# CELE_Y6B3B.9 (C2H2-type domain-containing protein), Caenorhabditis elegans

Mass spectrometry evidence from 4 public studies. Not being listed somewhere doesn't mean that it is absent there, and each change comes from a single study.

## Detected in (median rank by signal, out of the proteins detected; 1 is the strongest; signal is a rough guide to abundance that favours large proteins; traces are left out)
- young adult — #3300 of 5200 (2 studies, 2900 to 3700)

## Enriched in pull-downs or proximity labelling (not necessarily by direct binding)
- unmodified C RNA bait vs beads only, in streptavidin bead pull-downs from gravid adult Caenorhabditis elegans lysate: quantified only in unmodified C (n=3)
- UFD-3 TurboID pull-down vs no TurboID control, in streptavidin pull-downs from Caenorhabditis elegans worms: 10-fold (n=3)